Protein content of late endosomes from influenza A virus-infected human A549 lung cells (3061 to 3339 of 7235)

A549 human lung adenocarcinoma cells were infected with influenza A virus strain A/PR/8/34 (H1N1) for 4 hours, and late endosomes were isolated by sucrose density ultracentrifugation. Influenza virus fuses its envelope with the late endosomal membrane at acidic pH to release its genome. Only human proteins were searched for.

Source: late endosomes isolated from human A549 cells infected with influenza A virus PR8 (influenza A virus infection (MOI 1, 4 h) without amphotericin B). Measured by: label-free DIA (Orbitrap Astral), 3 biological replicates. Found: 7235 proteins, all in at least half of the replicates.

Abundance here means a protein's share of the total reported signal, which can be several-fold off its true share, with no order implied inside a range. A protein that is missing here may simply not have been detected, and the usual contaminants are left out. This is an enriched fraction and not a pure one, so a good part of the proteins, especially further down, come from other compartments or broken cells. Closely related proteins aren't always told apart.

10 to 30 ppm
Gene,Description,Usual location
ABCB9,ABC-type oligopeptide transporter ABCB9,lysosome
ABHD6,Monoacylglycerol lipase ABHD6,late endosome membrane and lysosome
ACAA1,"3-ketoacyl-CoA thiolase, peroxisomal",peroxisome
ACOT1,Acyl-coenzyme A thioesterase 1,cytoplasm and cytosol
ADAM9,Disintegrin and metalloproteinase domain-containing protein 9,cell membrane and secreted
AGK,"Acylglycerol kinase, mitochondrial",mitochondrion
AGL,Glycogen debranching enzyme,cytoplasm
AK4,"Adenylate kinase 4, mitochondrial",mitochondrion
ANGEL1,Protein angel homolog 1,
ANKRD28,Serine/threonine-protein phosphatase 6 regulatory ankyrin repeat subunit A,nucleus and nucleoplasm
ANLN,Anillin,nucleus and cytoplasm
ANP32A,Acidic leucine-rich nuclear phosphoprotein 32 family member A,nucleus and cytoplasm
ANTXR1,Anthrax toxin receptor 1,cell membrane and cell projection
AP4M1,AP-4 complex subunit mu-1,Golgi and early endosome
APIP,Methylthioribulose-1-phosphate dehydratase,cytoplasm
ARFGEF1,Brefeldin A-inhibited guanine nucleotide-exchange protein 1,cytoplasm and perinuclear region
ARFGEF2,Brefeldin A-inhibited guanine nucleotide-exchange protein 2,cytoplasm and membrane
ARHGEF40,Rho guanine nucleotide exchange factor 40,cytoplasm
ARL3,ADP-ribosylation factor-like protein 3,Golgi and cytoplasm
ATAD3A,ATPase family AAA domain-containing protein 3A,mitochondrion
ATG13,Autophagy-related protein 13,cytoplasm and cytosol
ATL2,Atlastin-2,endoplasmic reticulum
ATP6AP2,Renin receptor,endoplasmic reticulum and lysosome
ATP6V0C,V-type proton ATPase 16 kDa proteolipid subunit c,cytoplasmic vesicle and clathrin-coated vesicle membrane
B3GNT3,"N-acetyllactosaminide beta-1,3-N-acetylglucosaminyltransferase 3",Golgi
B3KNQ8,"cDNA FLJ30174 fis, clone BRACE2000975, highly similar to Sodium/potassium-transporting ATPase alpha-3 chain",
BABAM2,BRISC and BRCA1-A complex member 2,cytoplasm and nucleus
BCAP29,B-cell receptor-associated protein 29,endoplasmic reticulum
BCL10,B-cell lymphoma/leukemia 10,cytoplasm and perinuclear region
BICD2,Protein bicaudal D homolog 2,Golgi and cytoplasm
BZW2,eIF5-mimic protein 1,cytoplasm
C11orf54,Ester hydrolase C11orf54,nucleus and cytoplasm
CAPNS2,Calpain small subunit 2,cytoplasm and cell membrane
CCDC25,Coiled-coil domain-containing protein 25,cell membrane and endomembrane system
CDC42SE2,CDC42 small effector protein 2,cytoplasm and cytoskeleton
CDC5L,Cell division cycle 5-like protein,nucleus and cytoplasm
CERS6,Ceramide synthase 6,endoplasmic reticulum
CERT1,Ceramide transfer protein,cytoplasm and Golgi
CHD4,Chromodomain-helicase-DNA-binding protein 4,nucleus and cytoplasm
CHORDC1,Cysteine and histidine-rich domain-containing protein 1,
CHUK,Inhibitor of nuclear factor kappa-B kinase subunit alpha,cytoplasm and nucleus
CIP2A,Protein CIP2A,cytoplasm and chromosome
CLASP1,CLIP-associating protein 1,cytoplasm and cytoskeleton
CLPX,"ATP-dependent clpX-like chaperone, mitochondrial",mitochondrion
CNN3,Calponin-3,
COASY,Bifunctional coenzyme A synthase,cytoplasm and mitochondrion
COMT,Catechol O-methyltransferase,cytoplasm and cell membrane
COPS2,COP9 signalosome complex subunit 2,cytoplasm and nucleus
COPS7B,COP9 signalosome complex subunit 7b,cytoplasm and nucleus
CREB1,Cyclic AMP-responsive element-binding protein 1,nucleus
CSDE1,Cold shock domain-containing protein E1,cytoplasm and stress granule
CTDSP1,Carboxy-terminal domain RNA polymerase II polypeptide A small phosphatase 1,nucleus
CTU2,Cytoplasmic tRNA 2-thiolation protein 2,cytoplasm
CUEDC1,CUE domain-containing protein 1,
CWC22,Pre-mRNA-splicing factor CWC22 homolog,nucleus
DAB2,Disabled homolog 2,cytoplasm and cytoplasmic vesicle
DAP3,Small ribosomal subunit protein mS29,mitochondrion
DARS2,"Aspartate--tRNA ligase, mitochondrial",mitochondrion
DCBLD1,"Discoidin, CUB and LCCL domain-containing protein 1",membrane
DDAH1,"N(G),N(G)-dimethylarginine dimethylaminohydrolase 1",
DDAH2,Putative hydrolase DDAH2,cytoplasm and mitochondrion
DDHD2,Triacylglycerol hydrolase DDHD2,cytoplasm and cytosol
DHDDS,Dehydrodolichyl diphosphate synthase complex subunit DHDDS,endoplasmic reticulum
DNMT1,DNA (cytosine-5)-methyltransferase 1,nucleus
DOCK10,Dedicator of cytokinesis protein 10,nucleus and cytoplasm
DOCK5,Dedicator of cytokinesis protein 5,cytoplasm and cell membrane
DPP4,Dipeptidyl peptidase 4,secreted and cell membrane
DPY19L1,Protein C-mannosyl-transferase DPY19L1,endoplasmic reticulum
ECHS1,"Enoyl-CoA hydratase, mitochondrial",mitochondrion
EFNB1,Ephrin-B1,cell membrane and membrane raft
EIF2AK2,"Interferon-induced, double-stranded RNA-activated protein kinase",cytoplasm and nucleus
EIF3C,Eukaryotic translation initiation factor 3 subunit C,cytoplasm
ELP3,Elongator complex protein 3,cytoplasm and nucleus
ENO2,Gamma-enolase,cytoplasm and cell membrane
EPCAM,Epithelial cell adhesion molecule,lateral cell membrane and cell junction
ERLEC1,Endoplasmic reticulum lectin 1,endoplasmic reticulum
ETFA,"Electron transfer flavoprotein subunit alpha, mitochondrial",mitochondrion
FAH,Fumarylacetoacetase,
FAM171A1,Protein FAM171A1,cell membrane
FARSB,Phenylalanine--tRNA ligase beta subunit,cytoplasm
FAU,Ubiquitin-like FUBI-ribosomal protein eS30 fusion protein,cytoplasm and nucleus
FERMT1,Fermitin family homolog 1,cytoplasm and cytoskeleton
FLVCR2,Choline/ethanolamine transporter FLVCR2,cell membrane and mitochondrion
FNDC3B,Fibronectin type III domain-containing protein 3B,membrane
FOXK2,Forkhead box protein K2,nucleus and cytoplasm
FUBP3,Far upstream element-binding protein 3,nucleus
FXR1,RNA-binding protein FXR1,cytoplasm and cytoplasmic ribonucleoprotein granule
GALK1,Galactokinase,
GATAD2A,Transcriptional repressor p66-alpha,nucleus and chromosome
GATAD2B,Transcriptional repressor p66-beta,nucleus and chromosome
GFPT2,Glutamine--fructose-6-phosphate aminotransferase [isomerizing] 2,
GLS,"Glutaminase kidney isoform, mitochondrial",mitochondrion and cytoplasm
GMDS,"GDP-mannose 4,6 dehydratase",
GMPPA,Mannose-1-phosphate guanylyltransferase regulatory subunit alpha,cytoplasm
GOLGA3,Golgin subfamily A member 3,cytoplasm and Golgi
GOLPH3L,Golgi phosphoprotein 3-like,Golgi
GSDMD,Gasdermin-D,cytoplasm and cytosol
GTF3C3,General transcription factor 3C polypeptide 3,nucleus
GTPBP4,GTP-binding protein 4,nucleus and nucleolus
GYS1,"Glycogen [starch] synthase, muscle",
HEBP1,Heme-binding protein 1,cytoplasm
HECW2,E3 ubiquitin-protein ligase HECW2,cytoplasm and cytoskeleton
HERC4,Probable E3 ubiquitin-protein ligase HERC4,cytoplasm and cytosol
HGH1,Protein HGH1 homolog,
HNRNPUL2,Heterogeneous nuclear ribonucleoprotein U-like protein 2,nucleus
HSD17B10,3-hydroxyacyl-CoA dehydrogenase type-2,mitochondrion
HSPA12A,Heat shock 70 kDa protein 12A,cytoplasm and nucleus
IFIT5,Interferon-induced protein with tetratricopeptide repeats 5,cell projection and ruffle membrane
IK,Protein Red,nucleus and nucleoplasm
IL1RAP,Interleukin-1 receptor accessory protein,cell membrane and secreted
IRGQ,Immunity-related GTPase family Q protein,lysosome and cytoplasmic vesicle
JAG1,Protein jagged-1,membrane and cell membrane
KIF11,Kinesin-like protein KIF11,cytoplasm and cytoskeleton
KIF13B,Kinesin-like protein KIF13B,cytoplasm and cytoskeleton
KIF3B,Kinesin-like protein KIF3B,cytoplasm and cytoskeleton
KLC2,Kinesin light chain 2,cytoplasm and cytoskeleton
KPNA6,Importin subunit alpha-7,
LAMB3,Laminin subunit beta-3,secreted and extracellular space
LARP4B,La-related protein 4B,cytoplasm and cytosol
LGMN,Legumain,lysosome
LHPP,Phospholysine phosphohistidine inorganic pyrophosphate phosphatase,cytoplasm and nucleus
LMCD1,LIM and cysteine-rich domains protein 1,cytoplasm and nucleus
LMF2,Lipase maturation factor 2,endoplasmic reticulum
LMO7,LIM domain only protein 7,
LMTK2,Serine/threonine-protein kinase LMTK2,membrane
LPCAT4,Lysophospholipid acyltransferase LPCAT4,endoplasmic reticulum
LRFN1,Leucine-rich repeat and fibronectin type III domain-containing protein 1,membrane and synapse
LRRC7,Leucine-rich repeat-containing protein 7,cytoplasm and postsynaptic density
LRRC8E,Volume-regulated anion channel subunit LRRC8E,cell membrane and endoplasmic reticulum
LRWD1,Leucine-rich repeat and WD repeat-containing protein 1,nucleus and chromosome
LSM2,U6 snRNA-associated Sm-like protein LSm2,nucleus
MALT1,Mucosa-associated lymphoid tissue lymphoma translocation protein 1,cytoplasm and perinuclear region
MAP1S,Microtubule-associated protein 1S,nucleus and cytoplasm
MBOAT2,Membrane-bound glycerophospholipid O-acyltransferase 2,endoplasmic reticulum
MCM2,DNA replication licensing factor MCM2,nucleus and chromosome
MCM4,DNA replication licensing factor MCM4,nucleus and chromosome
MCM5,DNA replication licensing factor MCM5,nucleus and chromosome
MDP1,Magnesium-dependent phosphatase 1,
ME2,"NAD-dependent malic enzyme, mitochondrial",mitochondrion
MED1,Mediator of RNA polymerase II transcription subunit 1,nucleus
MED25,Mediator of RNA polymerase II transcription subunit 25,nucleus
MFF,Mitochondrial fission factor,mitochondrion and peroxisome
MFSD14B,Hippocampus abundant transcript-like protein 1,membrane
MIB1,E3 ubiquitin-protein ligase MIB1,cytoplasm and cytoskeleton
MINDY2,Ubiquitin carboxyl-terminal hydrolase MINDY-2,
MLF2,Myeloid leukemia factor 2,cytoplasm and nucleus
MMS19,MMS19 nucleotide excision repair protein homolog,nucleus and cytoplasm
MRE11,Double-strand break repair protein MRE11,nucleus and chromosome
MRM3,"rRNA methyltransferase 3, mitochondrial",mitochondrion
MRPL1,Large ribosomal subunit protein uL1m,mitochondrion
MRPS23,Small ribosomal subunit protein mS23,mitochondrion
MRPS26,Small ribosomal subunit protein mS26,mitochondrion
MRPS27,Small ribosomal subunit protein mS27,cytoplasm and mitochondrion
MTA2,Metastasis-associated protein MTA2,nucleus
MTPN,Myotrophin,cytoplasm and nucleus
MTREX,Exosome RNA helicase MTR4,nucleus and nucleoplasm
MUC1,Mucin-1,apical cell membrane and secreted
NAT14,Probable N-acetyltransferase 14,membrane
NDUFAF2,NADH dehydrogenase [ubiquinone] 1 alpha subcomplex assembly factor 2,mitochondrion
NDUFS3,"NADH dehydrogenase [ubiquinone] iron-sulfur protein 3, mitochondrial",mitochondrion
NEDD1,Protein NEDD1,cytoplasm and cytoskeleton
NEK9,Serine/threonine-protein kinase Nek9,cytoplasm and nucleus
NEXN,Nexilin,cytoplasm and cytoskeleton
NMD3,60S ribosomal export protein NMD3,cytoplasm and nucleus
NOA1,Nitric oxide-associated protein 1,mitochondrion
NOP58,Nucleolar protein 58,nucleus and nucleolus
NRBP1,Nuclear receptor-binding protein,cytoplasm and cell cortex
NUDT16,U8 snoRNA-decapping enzyme,nucleus and nucleoplasm
NUFIP2,FMR1-interacting protein NUFIP2,nucleus and cytoplasm
NUP188,Nucleoporin NUP188,nucleus and nuclear pore complex
OAS3,2'-5'-oligoadenylate synthase 3,cytoplasm and nucleus
OFD1,Centriole and centriolar satellite protein OFD1,cytoplasm and cytoskeleton
OGA,Protein O-GlcNAcase,nucleus and cytoplasm
PAWR,PRKC apoptosis WT1 regulator protein,cytoplasm and nucleus
PDE3B,"cGMP-inhibited 3',5'-cyclic phosphodiesterase 3B",membrane
PFKL,"ATP-dependent 6-phosphofructokinase, liver type",cytoplasm
PGM2,Phosphopentomutase,cytoplasm and cytosol
PHLDB2,Pleckstrin homology-like domain family B member 2,cytoplasm and cell cortex
PLEKHA6,Pleckstrin homology domain-containing family A member 6,
PLK1,Serine/threonine-protein kinase PLK1,nucleus and chromosome
PLPP2,Phospholipid phosphatase 2,membrane and cell membrane
PNKD,Probable thioesterase PNKD,cell membrane and mitochondrion
PNPT1,"Polyribonucleotide nucleotidyltransferase 1, mitochondrial",cytoplasm and mitochondrion
POLR2E,"DNA-directed RNA polymerases I, II, and III subunit RPABC1",nucleus and nucleolus
PPP1R21,Protein phosphatase 1 regulatory subunit 21,early endosome
PPP1R7,Protein phosphatase 1 regulatory subunit 7,nucleus
PRKCQ,Protein kinase C theta type,cytoplasm and cell membrane
PRPF40A,Pre-mRNA-processing factor 40 homolog A,nucleus
PRPF6,Pre-mRNA-processing factor 6,nucleus and nucleoplasm
PRR11,Proline-rich protein 11,cytoplasm and nucleus
PSMG1,Proteasome assembly chaperone 1,cytoplasm and endoplasmic reticulum
PTGES2,Prostaglandin E synthase 2,Golgi and cytoplasm
PTPN13,Tyrosine-protein phosphatase non-receptor type 13,cytoplasm and cytoskeleton
PTPN2,Tyrosine-protein phosphatase non-receptor type 2,endoplasmic reticulum and nucleus
PXMP2,Peroxisomal membrane protein 2,peroxisome
RACGAP1,Rac GTPase-activating protein 1,nucleus and cytoplasm
RCE1,CAAX prenyl protease 2,endoplasmic reticulum
RECK,Reversion-inducing cysteine-rich protein with Kazal motifs,cell membrane
RELA,Transcription factor p65,nucleus and cytoplasm
RETREG2,Reticulophagy regulator 2,endoplasmic reticulum
REXO2,"Oligoribonuclease, mitochondrial",mitochondrion and cytoplasm
RFT1,Man(5)GlcNAc(2)-PP-dolichol translocation protein RFT1,endoplasmic reticulum
RHBDF1,Inactive rhomboid protein 1,endoplasmic reticulum and Golgi
RIC8A,Chaperone Ric-8A,cytoplasm and cell cortex
RIDA,2-iminobutanoate/2-iminopropanoate deaminase,cytoplasm and nucleus
RIGI,Antiviral innate immune response receptor RIG-I,cytoplasm and cell projection
RNF114,E3 ubiquitin-protein ligase RNF114,cytoplasm and nucleus
RPIA,Ribose-5-phosphate isomerase,
RPS7,Small ribosomal subunit protein eS7,cytoplasm and cytoskeleton
RTRAF,"RNA transcription, translation and transport factor protein",nucleus and cytoplasm
SAE1,SUMO-activating enzyme subunit 1,nucleus
SAMD8,Sphingomyelin synthase-related protein 1,endoplasmic reticulum
SAP18,Histone deacetylase complex subunit SAP18,nucleus and cytoplasm
SARS1,"Serine--tRNA ligase, cytoplasmic",cytoplasm and nucleus
SDF2L1,Stromal cell-derived factor 2-like protein 1,endoplasmic reticulum
SDHA,"Succinate dehydrogenase [ubiquinone] flavoprotein subunit, mitochondrial",mitochondrion
SDK1,Protein sidekick-1,cell membrane and synapse
SDK2,Protein sidekick-2,cell membrane and synapse
SEC24A,Protein transport protein Sec24A,cytoplasmic vesicle and copii-coated vesicle membrane
SEC24B,Protein transport protein Sec24B,cytoplasmic vesicle and copii-coated vesicle membrane
SEC31A,Protein transport protein Sec31A,cytoplasm and cytoplasmic vesicle
SERINC5,Serine incorporator 5,cell membrane and cytoplasm
SGCE,Epsilon-sarcoglycan,cell membrane and sarcolemma
SH3GLB1,Endophilin-B1,cytoplasm and Golgi
SHTN1,Shootin-1,perikaryon and cell projection
SIPA1,Signal-induced proliferation-associated protein 1,nucleus and cytoplasm
SLC35C2,Solute carrier family 35 member C2,Golgi and endoplasmic reticulum
SLC35G2,Solute carrier family 35 member G2,cell membrane and cytoplasmic vesicle
SLC38A10,Solute carrier family 38 member 10,membrane
SLC43A2,Large neutral amino acids transporter small subunit 4,cell membrane and basolateral cell membrane
SLC7A11,Cystine/glutamate transporter,cell membrane and cell projection
SMAP1,Stromal membrane-associated protein 1,cell membrane
SNX30,Sorting nexin-30,early endosome membrane
SOCS6,Suppressor of cytokine signaling 6,
SON,Protein SON,nucleus
SPRED2,"Sprouty-related, EVH1 domain-containing protein 2",cell membrane and cytoplasmic vesicle
SPTLC2,Serine palmitoyltransferase 2,endoplasmic reticulum
ST6GALNAC4,"Alpha-N-acetyl-neuraminyl-2,3-beta-galactosyl-1,3-N-acetyl-galactosaminide alpha-2,6-sialyltransferase",Golgi
STAU1,Double-stranded RNA-binding protein Staufen homolog 1,cytoplasm and rough endoplasmic reticulum
STK3,Serine/threonine-protein kinase 3,cytoplasm and nucleus
SUMF1,Formylglycine-generating enzyme,endoplasmic reticulum
SYAP1,Synapse-associated protein 1,cytoplasm and perinuclear region
TBC1D20,TBC1 domain family member 20,membrane
TEP1,Telomerase protein component 1,nucleus and chromosome
THUMPD3,tRNA (guanine(6)-N(2))-methyltransferase THUMP3,cytoplasm
TIMM29,Mitochondrial import inner membrane translocase subunit Tim29,mitochondrion
TIMM50,Mitochondrial import inner membrane translocase subunit TIM50,mitochondrion and nucleus
TKFC,Triokinase/FMN cyclase,
TMBIM6,Bax inhibitor 1,endoplasmic reticulum
TNFSF9,Tumor necrosis factor ligand superfamily member 9,membrane
TRAPPC6B,Trafficking protein particle complex subunit 6B,Golgi and endoplasmic reticulum
TRAPPC9,Trafficking protein particle complex subunit 9,Golgi and endoplasmic reticulum
TREX2,Three prime repair exonuclease 2,nucleus
TSR1,Pre-rRNA-processing protein TSR1 homolog,nucleus and nucleolus
TTC27,Tetratricopeptide repeat protein 27,
TTLL12,Tubulin--tyrosine ligase-like protein 12,cytoplasm and midbody
TUBA8,Tubulin alpha-8 chain,cytoplasm and cytoskeleton
TXLNA,Alpha-taxilin,
TYW1,S-adenosyl-L-methionine-dependent tRNA 4-demethylwyosine synthase TYW1,
UACA,Uveal autoantigen with coiled-coil domains and ankyrin repeats,nucleus and cytoplasm
UBAP2L,Ubiquitin-associated protein 2-like,nucleus and chromosome
UBE2H,Ubiquitin-conjugating enzyme E2 H,
UFC1,Ubiquitin-fold modifier-conjugating enzyme 1,
UVRAG,UV radiation resistance-associated gene protein,late endosome and lysosome
VMA22,Vacuolar ATPase assembly protein VMA22,endosome and lysosome
VPS13A,Intermembrane lipid transfer protein VPS13A,mitochondrion and endoplasmic reticulum
VPS28,Vacuolar protein sorting-associated protein 28 homolog,cell membrane and late endosome membrane
VPS37B,Vacuolar protein sorting-associated protein 37B,late endosome membrane
WDR18,WD repeat-containing protein 18,nucleus and nucleolus
WDR20,WD repeat-containing protein 20,cytoplasm and nucleus
WDR26,WD repeat-containing protein 26,cytoplasm and nucleus
WDR45,WD repeat domain phosphoinositide-interacting protein 4,preautophagosomal structure and cytoplasm
WDR5,WD repeat-containing protein 5,nucleus
WDR6,tRNA (34-2'-O)-methyltransferase regulator WDR6,cytoplasm
WFS1,Wolframin,endoplasmic reticulum and cytoplasmic vesicle
WNK1,Serine/threonine-protein kinase WNK1,cytoplasm and nucleus
ZDHHC9,Palmitoyltransferase ZDHHC9,endoplasmic reticulum and Golgi
ZFPL1,Zinc finger protein-like 1,Golgi
ZNFX1,NFX1-type zinc finger-containing protein 1,mitochondrion and cytoplasm